**Polar metabolites in the hippocampus of insulin-treated diabetic rats given glucose to prevent hypoglycemia (positive-ion LC-MS)**

Male Wistar rats were made diabetic and treated with insulin. This group received repeated insulin injections together with a glucose infusion that held blood glucose at baseline, so they got the insulin exposure without the hypoglycemic episodes. It is the comparison group for animals put through recurrent hypoglycemia. The whole hippocampus was dissected after euthanasia under isoflurane and frozen for metabolite profiling.

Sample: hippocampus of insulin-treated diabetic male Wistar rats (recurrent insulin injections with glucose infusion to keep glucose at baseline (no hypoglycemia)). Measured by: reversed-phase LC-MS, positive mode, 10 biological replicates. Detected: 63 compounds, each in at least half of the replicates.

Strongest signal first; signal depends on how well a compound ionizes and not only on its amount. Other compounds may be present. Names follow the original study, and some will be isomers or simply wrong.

| rank | metabolite |
| --- | --- |
| 1 | Creatine |
| 2 | Hypoxanthine |
| 3 | Leucine |
| 4 | N-Acetylaspartic acid |
| 5 | Glutamine |
| 6 | Nicotinamide |
| 7 | Phosphocholine |
| 8 | Phenylalanine |
| 9 | Isoleucine |
| 10 | Valine or 5-Aminopentanoic acid or Norvaline |
| 11 | Proline |
| 12 | Carnitine |
| 13 | Methionine |
| 14 | Aspartic acid |
| 15 | Pyroglutamic acid |
| 16 | Betaine |
| 17 | Tyrosine |
| 18 | Threonine or Homoserine |
| 19 | Alanine or Sarcosine |
| 20 | Taurine |
| 21 | Deoxycarnitine |
| 22 | Uracil |
| 23 | Tryptophan |
| 24 | Adenine |
| 25 | 4-Guanidinobutanoic acid |
| 26 | Cytidine |
| 27 | Cysteine |
| 28 | Citric acid |
| 29 | D-Malic acid |
| 30 | Uridine |
| 31 | Citrulline |
| 32 | N-Acetylneuraminic acid |
| 33 | Pantothenic acid |
| 34 | Anserine |
| 35 | Pyridoxal |
| 36 | Dihydrouracil |
| 37 | N-Acetylarginine |
| 38 | Pipecolic acid |
| 39 | N-Acetylalanine |
| 40 | N-Acetylglutamic acid |
| 41 | CMP |
| 42 | AMP |
| 43 | Isocitric acid |
| 44 | Cysteinylglycine |
| 45 | GMP |
| 46 | LPC 16:0 |
| 47 | N-alpha-Acetyllysine |
| 48 | LPE 18:1 |
| 49 | Uric acid |
| 50 | Deoxycytidine |
| 51 | 3-Hydroxy-3-methylglutaric acid |
| 52 | 3-Ureidopropionic acid |
| 53 | 5-Aminolevulinic acid |
| 54 | Cytosine |
| 55 | Pentose |
| 56 | S-Adenosylhomocysteine |
| 57 | Ethylmalonic acid |
| 58 | Phosphoserine |
| 59 | LPC 18:0 |
| 60 | Pyridoxal 5'-phosphate |
| 61 | Thymine |
| 62 | LPC 16:1 |
| 63 | Adenosine |

Creatine leads the list. Other prominent entries are hypoxanthine, N-acetylaspartate (a marker of neurons), glutamine, phosphocholine and the branched-chain and aromatic amino acids. Mass spectrometry alone cannot tell apart compounds that share a formula, so entries such as threonine or homoserine are given as alternatives.